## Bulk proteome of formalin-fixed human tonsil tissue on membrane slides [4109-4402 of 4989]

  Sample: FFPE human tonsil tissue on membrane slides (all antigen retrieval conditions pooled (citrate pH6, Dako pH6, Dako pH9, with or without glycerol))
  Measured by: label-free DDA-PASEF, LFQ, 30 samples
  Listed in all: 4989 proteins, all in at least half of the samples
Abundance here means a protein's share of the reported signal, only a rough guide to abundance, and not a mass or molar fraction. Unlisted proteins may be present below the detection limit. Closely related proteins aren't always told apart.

| gene | description | share (ppm) | seen in |
| --- | --- | --- | --- |
| OLFM4 | Olfactomedin-4 | 24 | 27/30 |
| UBE4B | Ubiquitin conjugation factor E4 B | 24 | 30/30 |
| ITPR2 | Inositol 1,4,5-trisphosphate-gated calcium channel ITPR2 | 24 | 30/30 |
| ST6GAL1 | Beta-galactoside alpha-2,6-sialyltransferase 1 | 24 | 30/30 |
| RRP9 | U3 small nucleolar RNA-interacting protein 2 | 24 | 30/30 |
| NHERF2 | Na(+)/H(+) exchange regulatory cofactor NHE-RF2 | 24 | 30/30 |
| ATXN3 | Ataxin-3 | 24 | 30/30 |
| PSME3IP1 | PSME3-interacting protein | 24 | 22/30 |
| COG3 | Conserved oligomeric Golgi complex subunit 3 | 24 | 30/30 |
| MIA3 | Transport and Golgi organization protein 1 homolog | 24 | 30/30 |
| ERLEC1 | Endoplasmic reticulum lectin 1 | 24 | 30/30 |
| APOL3 | Apolipoprotein L3 | 24 | 30/30 |
| PGGHG | Protein-glucosylgalactosylhydroxylysine glucosidase | 24 | 30/30 |
| ZNF148 | Zinc finger protein 148 | 24 | 30/30 |
| RRP7A | Ribosomal RNA-processing protein 7 homolog A | 24 | 30/30 |
| IFIT5 | Interferon-induced protein with tetratricopeptide repeats 5 | 24 | 30/30 |
| NARS2 | Asparaginyl-tRNA synthetase | 24 | 29/30 |
| PPP1R21 | Protein phosphatase 1 regulatory subunit 21 | 24 | 30/30 |
| MTIF2 | Translation initiation factor IF-2, mitochondrial | 24 | 29/30 |
| IRAK4 | Interleukin-1 receptor-associated kinase 4 | 24 | 30/30 |
| MTHFS | 5-formyltetrahydrofolate cyclo-ligase | 24 | 28/30 |
| LRP1 | Prolow-density lipoprotein receptor-related protein 1 | 24 | 30/30 |
| AEBP1 | Adipocyte enhancer-binding protein 1 | 24 | 30/30 |
| HIP1 | Huntingtin-interacting protein 1 | 24 | 30/30 |
| POLR2L | DNA-directed RNA polymerases I, II, and III subunit RPABC5 | 24 | 30/30 |
| PURB | Transcriptional regulator protein Pur-beta | 24 | 29/30 |
| OTUD4 | OTU domain-containing protein 4 | 24 | 30/30 |
| MRPL13 | Large ribosomal subunit protein uL13m | 24 | 30/30 |
| DNAJC21 | DnaJ homolog subfamily C member 21 | 24 | 30/30 |
| EPM2AIP1 | EPM2A-interacting protein 1 | 24 | 30/30 |
| SELENOM | Selenoprotein M | 24 | 25/30 |
| FHL2 | Four and a half LIM domains protein 2 | 24 | 30/30 |
| OXR1 | Oxidation resistance protein 1 | 24 | 30/30 |
| DST | Dystonin | 24 | 30/30 |
| DSN1 | Kinetochore-associated protein DSN1 homolog | 24 | 30/30 |
| EP300 | Histone acetyltransferase p300 | 24 | 28/30 |
| MXRA5 | Matrix-remodeling-associated protein 5 | 24 | 30/30 |
| YTHDC1 | YTH domain-containing protein 1 | 24 | 30/30 |
| LZTFL1 | Leucine zipper transcription factor-like protein 1 | 24 | 30/30 |
| CWC27 | Spliceosome-associated protein CWC27 homolog | 24 | 30/30 |
| TCF20 | Transcription factor 20 | 24 | 30/30 |
| MRPL58 | Large ribosomal subunit protein mL62 | 24 | 30/30 |
| RCN3 | Reticulocalbin-3 | 24 | 27/30 |
| TDP1 | Tyrosyl-DNA phosphodiesterase 1 | 24 | 29/30 |
| VPS25 | Vacuolar protein-sorting-associated protein 25 | 24 | 30/30 |
| PLCB2 | 1-phosphatidylinositol 4,5-bisphosphate phosphodiesterase beta-2 | 23 | 30/30 |
| MAK16 | Protein MAK16 homolog | 23 | 30/30 |
| HS2ST1 | Heparan sulfate 2-O-sulfotransferase 1 | 23 | 29/30 |
| FAM98C | Protein FAM98C | 23 | 28/30 |
| EDC3 | Enhancer of mRNA-decapping protein 3 | 23 | 30/30 |
| PLBD1 | Phospholipase B-like 1 | 23 | 30/30 |
| PNISR | Arginine/serine-rich protein PNISR | 23 | 29/30 |
| PSME4 | Proteasome activator complex subunit 4 | 23 | 29/30 |
| LIMD1 | LIM domain-containing protein 1 | 23 | 30/30 |
| NOL10 | Nucleolar protein 10 | 23 | 30/30 |
| TUBGCP2 | Gamma-tubulin complex component 2 | 23 | 30/30 |
| SLX9 | Ribosome biogenesis protein SLX9 homolog | 23 | 25/30 |
| ERCC3 | General transcription and DNA repair factor IIH helicase/translocase subunit XPB | 23 | 30/30 |
| KRT76 | Keratin, type II cytoskeletal 2 oral | 23 | 29/30 |
| NDE1 | Nuclear distribution protein nudE homolog 1 | 23 | 30/30 |
| APAF1 | Apoptotic protease-activating factor 1 | 23 | 30/30 |
| GPHN | Gephyrin | 23 | 30/30 |
| BTN3A3/BTN3A2/BTN3A1 | Butyrophilin subfamily 3 member A3 | 23 | 27/30 |
| BPNT2 | Golgi-resident adenosine 3',5'-bisphosphate 3'-phosphatase | 23 | 27/30 |
| PWP2 | Periodic tryptophan protein 2 homolog | 23 | 30/30 |
| PTPRF | Receptor-type tyrosine-protein phosphatase F | 23 | 30/30 |
| PRUNE1 | Exopolyphosphatase PRUNE1 | 23 | 29/30 |
| ME1 | NADP-dependent malic enzyme | 23 | 30/30 |
| UBE2L6 | Ubiquitin/ISG15-conjugating enzyme E2 L6 | 23 | 23/30 |
| DDX41 | Probable ATP-dependent RNA helicase DDX41 | 23 | 30/30 |
| NFKBIB | NF-kappa-B inhibitor beta | 23 | 30/30 |
| MRPS17 | Small ribosomal subunit protein uS17m | 23 | 30/30 |
| NOB1 | RNA-binding protein NOB1 | 23 | 30/30 |
| CEP43 | Centrosomal protein 43 | 23 | 30/30 |
| UNC119B | Protein unc-119 homolog B | 23 | 30/30 |
| SNX20 | Sorting nexin-20 | 23 | 29/30 |
| GTF3C1 | General transcription factor 3C polypeptide 1 | 23 | 30/30 |
| POLR2I | DNA-directed RNA polymerase II subunit RPB9 | 23 | 28/30 |
| B4GALT1 | Beta-1,4-galactosyltransferase 1 | 23 | 30/30 |
| EMC7 | Endoplasmic reticulum membrane protein complex subunit 7 | 23 | 30/30 |
| DCTN5 | Dynactin subunit 5 | 23 | 25/30 |
| LSR | Lipolysis-stimulated lipoprotein receptor | 23 | 30/30 |
| KDSR | 3-ketodihydrosphingosine reductase | 23 | 30/30 |
| UBQLN4 | Ubiquilin-4 | 23 | 29/30 |
| UBE2A | Ubiquitin-conjugating enzyme E2 A | 23 | 29/30 |
| VPS51 | Vacuolar protein sorting-associated protein 51 homolog | 23 | 30/30 |
| CNTRL | Centriolin | 23 | 30/30 |
| LLPH | Protein LLP homolog | 23 | 30/30 |
| TRAFD1 | TRAF-type zinc finger domain-containing protein 1 | 23 | 30/30 |
| ANKLE2 | Ankyrin repeat and LEM domain-containing protein 2 | 23 | 30/30 |
| PDE4DIP | Myomegalin | 23 | 27/30 |
| AKT1 | RAC-alpha serine/threonine-protein kinase | 23 | 30/30 |
| SPOUT1 | 28S rRNA (uridine-N(3))-methyltransferase | 23 | 27/30 |
| MGAT1 | Alpha-1,3-mannosyl-glycoprotein 2-beta-N-acetylglucosaminyltransferase | 23 | 30/30 |
| NCOA2 | Nuclear receptor coactivator 2 | 23 | 22/30 |
| SLC44A2 | Choline transporter-like protein 2 | 23 | 28/30 |
| SCFD2 | Sec1 family domain-containing protein 2 | 23 | 30/30 |
| TPRKB | EKC/KEOPS complex subunit TPRKB | 23 | 29/30 |
| PTGR3 | Prostaglandin reductase 3 | 23 | 27/30 |
| MPHOSPH8 | M-phase phosphoprotein 8 | 22 | 30/30 |
| RABL3 | Rab-like protein 3 | 22 | 30/30 |
| GPSM3 | G-protein-signaling modulator 3 | 22 | 30/30 |
| PGLYRP2 | N-acetylmuramoyl-L-alanine amidase | 22 | 30/30 |
| CRYZL1 | Quinone oxidoreductase-like protein 1 | 22 | 30/30 |
| SFT2D3 | Vesicle transport protein SFT2C | 22 | 30/30 |
| RMDN3 | Regulator of microtubule dynamics protein 3 | 22 | 29/30 |
| TSC2 | Tuberin | 22 | 30/30 |
| UBE4A | Ubiquitin conjugation factor E4 A | 22 | 30/30 |
| MLF2 | Myeloid leukemia factor 2 | 22 | 30/30 |
| CEP41 | Centrosomal protein of 41 kDa | 22 | 29/30 |
| MFSD10 | Major facilitator superfamily domain-containing protein 10 | 22 | 30/30 |
| SUGP2 | SURP and G-patch domain-containing protein 2 | 22 | 27/30 |
| PACSIN3 | Protein kinase C and casein kinase substrate in neurons protein 3 | 22 | 30/30 |
| NMRAL1 | NmrA-like family domain-containing protein 1 | 22 | 29/30 |
| MIF4GD | MIF4G domain-containing protein | 22 | 28/30 |
| SUZ12 | Polycomb protein SUZ12 | 22 | 30/30 |
| FBXO3 | F-box only protein 3 | 22 | 29/30 |
| ARL2BP | ADP-ribosylation factor-like protein 2-binding protein | 22 | 30/30 |
| PSTPIP1 | Proline-serine-threonine phosphatase-interacting protein 1 | 22 | 30/30 |
| SLCO2B1 | Solute carrier organic anion transporter family member 2B1 | 22 | 30/30 |
| PHRF1 | PHD and RING finger domain-containing protein 1 | 22 | 30/30 |
| DLG1 | Disks large homolog 1 | 22 | 30/30 |
| TOM1L1 | TOM1-like protein 1 | 22 | 30/30 |
| TOR1A | Torsin-1A | 22 | 23/30 |
| CDK2 | Cyclin-dependent kinase 2 | 22 | 30/30 |
| TMEM222 | Transmembrane protein 222 | 22 | 29/30 |
| MAP3K7 | Mitogen-activated protein kinase kinase kinase 7 | 22 | 30/30 |
| FAM120B | Constitutive coactivator of peroxisome proliferator-activated receptor gamma | 22 | 30/30 |
| PEX3 | Peroxisomal biogenesis factor 3 | 22 | 30/30 |
| CCDC43 | Coiled-coil domain-containing protein 43 | 22 | 30/30 |
| IFIT1 | Antiviral innate immune response effector IFIT1 | 22 | 28/30 |
| ADD2 | Beta-adducin | 22 | 29/30 |
| COBLL1 | Cordon-bleu protein-like 1 | 22 | 30/30 |
| AAMP | Angio-associated migratory cell protein | 22 | 30/30 |
| FCHSD2 | F-BAR and double SH3 domains protein 2 | 22 | 30/30 |
| INTS9 | Integrator complex subunit 9 | 22 | 30/30 |
| LYSMD2 | LysM and putative peptidoglycan-binding domain-containing protein 2 | 22 | 30/30 |
| CLASP1 | CLIP-associating protein 1 | 22 | 30/30 |
| LRRC8D | Volume-regulated anion channel subunit LRRC8D | 22 | 28/30 |
| TGFB1I1 | Transforming growth factor beta-1-induced transcript 1 protein | 22 | 30/30 |
| NMNAT1 | Nicotinamide/nicotinic acid mononucleotide adenylyltransferase 1 | 22 | 30/30 |
| PRORP | Mitochondrial ribonuclease P catalytic subunit | 22 | 27/30 |
| ACACA | Acetyl-CoA carboxylase 1 | 22 | 30/30 |
| GHDC | GH3 domain-containing protein | 22 | 28/30 |
| RIN3 | Ras and Rab interactor 3 | 22 | 29/30 |
| RAPGEF6 | Rap guanine nucleotide exchange factor 6 | 22 | 26/30 |
| C12orf57 | Protein C10 | 22 | 18/30 |
| NR2C2 | Nuclear receptor subfamily 2 group C member 2 | 22 | 29/30 |
| RBMXL1 | RNA binding motif protein, X-linked-like-1 | 22 | 30/30 |
| C8B | Complement component C8 beta chain | 22 | 30/30 |
| MRPS6 | Small ribosomal subunit protein bS6m | 22 | 30/30 |
| PPP1R14B | Protein phosphatase 1 regulatory subunit 14B | 22 | 30/30 |
| COG2 | Conserved oligomeric Golgi complex subunit 2 | 22 | 30/30 |
| HMG20A | High mobility group protein 20A | 22 | 30/30 |
| RABGGTB | Geranylgeranyl transferase type-2 subunit beta | 22 | 25/30 |
| POLR2J3/POLR2J2/POLR2J | DNA-directed RNA polymerase II subunit RPB11-b2 | 22 | 30/30 |
| MED14 | Mediator of RNA polymerase II transcription subunit 14 | 22 | 30/30 |
| BCL11B | B-cell lymphoma/leukemia 11B | 22 | 24/30 |
| MRPS16 | Small ribosomal subunit protein bS16m | 22 | 30/30 |
| AACS | Acetoacetyl-CoA synthetase | 22 | 30/30 |
| VPS26C | Vacuolar protein sorting-associated protein 26C | 22 | 28/30 |
| CXorf38 | Uncharacterized protein CXorf38 | 22 | 30/30 |
| NFU1 | NFU1 iron-sulfur cluster scaffold homolog, mitochondrial | 22 | 29/30 |
| GPALPP1 | GPALPP motifs-containing protein 1 | 22 | 30/30 |
| AGFG2 | Arf-GAP domain and FG repeat-containing protein 2 | 21 | 29/30 |
| APPL2 | DCC-interacting protein 13-beta | 21 | 30/30 |
| CEP135 | Centrosomal protein of 135 kDa | 21 | 29/30 |
| GOLGA7 | Golgin subfamily A member 7 | 21 | 23/30 |
| USP48 | Ubiquitin carboxyl-terminal hydrolase 48 | 21 | 29/30 |
| CXXC1 | CXXC-type zinc finger protein 1 | 21 | 26/30 |
| GTF3C3 | General transcription factor 3C polypeptide 3 | 21 | 30/30 |
| TMEM128 | Transmembrane protein 128 | 21 | 29/30 |
| ZMYM3 | Zinc finger MYM-type protein 3 | 21 | 29/30 |
| SUSD2 | Sushi domain-containing protein 2 | 21 | 30/30 |
| PPAN | Suppressor of SWI4 1 homolog | 21 | 30/30 |
| NLRP2 | NACHT, LRR and PYD domains-containing protein 2 | 21 | 28/30 |
| ASL | Argininosuccinate lyase | 21 | 30/30 |
| UFSP2 | Ufm1-specific protease 2 | 21 | 24/30 |
| SAP130 | Histone deacetylase complex subunit SAP130 | 21 | 29/30 |
| SORL1 | Sortilin-related receptor | 21 | 30/30 |
| BRD8 | Bromodomain-containing protein 8 | 21 | 30/30 |
| JAK3 | Tyrosine-protein kinase JAK3 | 21 | 30/30 |
| RBBP6 | E3 ubiquitin-protein ligase RBBP6 | 21 | 30/30 |
| PHF6 | PHD finger protein 6 | 21 | 30/30 |
| MCAT | Malonyl-CoA-acyl carrier protein transacylase, mitochondrial | 21 | 25/30 |
| SEPHS2 | Selenide, water dikinase 2 | 21 | 29/30 |
| MIA2 | Melanoma inhibitory activity protein 2 | 21 | 30/30 |
| DNAJC17 | DnaJ homolog subfamily C member 17 | 21 | 30/30 |
| BRD2 | Bromodomain-containing protein 2 | 21 | 30/30 |
| EIF2B5 | Translation initiation factor eIF2B subunit epsilon | 21 | 30/30 |
| PHF1 | PHD finger protein 1 | 21 | 29/30 |
| MTMR12 | Myotubularin-related protein 12 | 21 | 30/30 |
| LCE3A | Late cornified envelope protein 3A | 21 | 30/30 |
| POLR1D | DNA-directed RNA polymerases I and III subunit RPAC2 | 21 | 23/30 |
| RSF1 | Remodeling and spacing factor 1 | 21 | 30/30 |
| LYRM7 | Complex III assembly factor LYRM7 | 21 | 29/30 |
| STX10 | Syntaxin-10 | 21 | 30/30 |
| DNTTIP2 | Deoxynucleotidyltransferase terminal-interacting protein 2 | 21 | 30/30 |
| XPO4 | Exportin-4 | 21 | 30/30 |
| DENND2D | DENN domain-containing protein 2D | 21 | 26/30 |
| IGF2BP3 | Insulin-like growth factor 2 mRNA-binding protein 3 | 21 | 29/30 |
| MTCL1/MTCL2 | Microtubule cross-linking factor 1 | 21 | 26/30 |
| NMT2 | Glycylpeptide N-tetradecanoyltransferase 2 | 21 | 29/30 |
| OXA1L | Mitochondrial inner membrane protein OXA1L | 21 | 26/30 |
| CCNL1 | Cyclin-L1 | 21 | 30/30 |
| WIZ | Protein Wiz | 21 | 30/30 |
| MARCHF5 | E3 ubiquitin-protein ligase MARCHF5 | 21 | 30/30 |
| HDAC6 | Protein deacetylase HDAC6 | 21 | 30/30 |
| NFIB | Nuclear factor 1 B-type | 21 | 23/30 |
| GNG12 | Guanine nucleotide-binding protein G(I)/G(S)/G(O) subunit gamma-12 | 21 | 30/30 |
| GPNMB | Transmembrane glycoprotein NMB | 21 | 30/30 |
| SNX4 | Sorting nexin-4 | 21 | 30/30 |
| NCDN | Neurochondrin | 21 | 30/30 |
| FOXO1 | Forkhead box protein O1 | 21 | 30/30 |
| NTMT1 | N-terminal Xaa-Pro-Lys N-methyltransferase 1 | 20 | 29/30 |
| FIBP | Acidic fibroblast growth factor intracellular-binding protein | 20 | 30/30 |
| AAR2 | Protein AAR2 homolog | 20 | 27/30 |
| CDK12 | Cyclin-dependent kinase 12 | 20 | 30/30 |
| LRPAP1 | Alpha-2-macroglobulin receptor-associated protein | 20 | 30/30 |
| CHD2 | Chromodomain-helicase-DNA-binding protein 2 | 20 | 30/30 |
| STARD7 | StAR-related lipid transfer protein 7, mitochondrial | 20 | 25/30 |
| TRAPPC12 | Trafficking protein particle complex subunit 12 | 20 | 30/30 |
| ABAT | 4-aminobutyrate aminotransferase, mitochondrial | 20 | 30/30 |
| STXBP1 | Syntaxin-binding protein 1 | 20 | 30/30 |
| OAS1 | 2'-5'-oligoadenylate synthase 1 | 20 | 29/30 |
| MKRN2 | E3 ubiquitin-protein ligase makorin-2 | 20 | 30/30 |
| DNM1 | Dynamin-1 | 20 | 26/30 |
| NOL9 | Polynucleotide 5'-hydroxyl-kinase NOL9 | 20 | 30/30 |
| RDH13 | Retinol dehydrogenase 13 | 20 | 30/30 |
| RBM19 | Probable RNA-binding protein 19 | 20 | 30/30 |
| BABAM2 | BRISC and BRCA1-A complex member 2 | 20 | 29/30 |
| AHDC1 | Transcription factor Gibbin | 20 | 28/30 |
| ZDHHC13 | Palmitoyltransferase ZDHHC13 | 20 | 30/30 |
| TTC19 | Tetratricopeptide repeat protein 19, mitochondrial | 20 | 24/30 |
| NOC4L | Nucleolar complex protein 4 homolog | 20 | 30/30 |
| DCAF13 | DDB1- and CUL4-associated factor 13 | 20 | 30/30 |
| ZNF598 | E3 ubiquitin-protein ligase ZNF598 | 20 | 30/30 |
| AASDHPPT | L-aminoadipate-semialdehyde dehydrogenase-phosphopantetheinyl transferase | 20 | 30/30 |
| MCRIP1 | Mapk-regulated corepressor-interacting protein 1 | 20 | 29/30 |
| BACH2 | Transcription regulator protein BACH2 | 20 | 30/30 |
| ZC3H12D | Probable ribonuclease ZC3H12D | 20 | 30/30 |
| TRMT1 | tRNA (guanine(26)-N(2))-dimethyltransferase | 20 | 30/30 |
| BPHL | Serine hydrolase BPHL | 20 | 30/30 |
| UQCC2 | Ubiquinol-cytochrome c reductase complex assembly factor 2 | 20 | 30/30 |
| DMAC1 | Distal membrane-arm assembly complex protein 1 | 20 | 21/30 |
| STAB1 | Stabilin-1 | 20 | 30/30 |
| HEATR6 | HEAT repeat-containing protein 6 | 20 | 30/30 |
| IPO11 | Importin-11 | 20 | 30/30 |
| GCC1 | GRIP and coiled-coil domain-containing protein 1 | 20 | 30/30 |
| BAG1 | BAG family molecular chaperone regulator 1 | 20 | 29/30 |
| CDC27 | Cell division cycle protein 27 homolog | 20 | 26/30 |
| EFR3A | Protein EFR3 homolog A | 20 | 30/30 |
| AAGAB | Alpha- and gamma-adaptin-binding protein p34 | 20 | 23/30 |
| CIB1 | Calcium and integrin-binding protein 1 | 20 | 30/30 |
| LGALSL | Galectin-related protein | 20 | 30/30 |
| SDR16C5 | Epidermal retinol dehydrogenase 2 | 20 | 30/30 |
| REPIN1 | DNA-binding protein REPIN1 | 20 | 28/30 |
| TIMM9 | Mitochondrial import inner membrane translocase subunit Tim9 | 20 | 30/30 |
| FRYL | Protein furry homolog-like | 20 | 28/30 |
| TUT7 | Terminal uridylyltransferase 7 | 20 | 26/30 |
| NFIA | Nuclear factor 1 A-type | 20 | 30/30 |
| CIZ1 | Cip1-interacting zinc finger protein | 20 | 30/30 |
| CALCOCO1 | Calcium-binding and coiled-coil domain-containing protein 1 | 20 | 30/30 |
| FOXRED1 | FAD-dependent oxidoreductase domain-containing protein 1 | 20 | 29/30 |
| COMMD10 | COMM domain-containing protein 10 | 20 | 30/30 |
| ARHGAP24 | Rho GTPase-activating protein 24 | 20 | 28/30 |
| SLC25A22 | Mitochondrial glutamate carrier 1 | 20 | 28/30 |
| SNX15 | Sorting nexin-15 | 20 | 25/30 |
| INPP4A | Inositol polyphosphate-4-phosphatase type I A | 20 | 30/30 |
| WDR75 | WD repeat-containing protein 75 | 20 | 30/30 |
| ITSN1 | Intersectin-1 | 20 | 28/30 |
| PGGT1B | Geranylgeranyl transferase type-1 subunit beta | 20 | 27/30 |
| THNSL1 | Threonine synthase-like 1 | 20 | 30/30 |
| DDX31 | ATP-dependent DNA helicase DDX31 | 20 | 30/30 |
| CLIC6 | Chloride intracellular channel protein 6 | 20 | 30/30 |
| TFIP11 | Tuftelin-interacting protein 11 | 20 | 30/30 |
| FXN | Frataxin, mitochondrial | 20 | 28/30 |
| CD3D | T-cell surface glycoprotein CD3 delta chain | 20 | 30/30 |
| MAP7 | Ensconsin | 20 | 29/30 |
| CAPN7 | Calpain-7 | 20 | 30/30 |
| MAP4K2 | Mitogen-activated protein kinase kinase kinase kinase 2 | 20 | 28/30 |
| PALD1 | Paladin | 20 | 30/30 |
| MBD1 | Methyl-CpG-binding domain protein 1 | 20 | 29/30 |
| AMY2B/AMY2A | Alpha-amylase 2B | 20 | 29/30 |
| SPINT1 | Kunitz-type protease inhibitor 1 | 19 | 29/30 |
| FABP3 | Fatty acid-binding protein, heart | 19 | 26/30 |
| PPOX | Protoporphyrinogen oxidase | 19 | 30/30 |
| TBC1D10B | TBC1 domain family member 10B | 19 | 30/30 |
| DNTTIP1 | Deoxynucleotidyltransferase terminal-interacting protein 1 | 19 | 25/30 |
| GOLGA5 | Golgin subfamily A member 5 | 19 | 30/30 |
| ANKRD22 | Ankyrin repeat domain-containing protein 22 | 19 | 26/30 |
| MACROD1 | ADP-ribose glycohydrolase MACROD1 | 19 | 29/30 |
| NF2 | Merlin | 19 | 30/30 |
| AFTPH | Aftiphilin | 19 | 30/30 |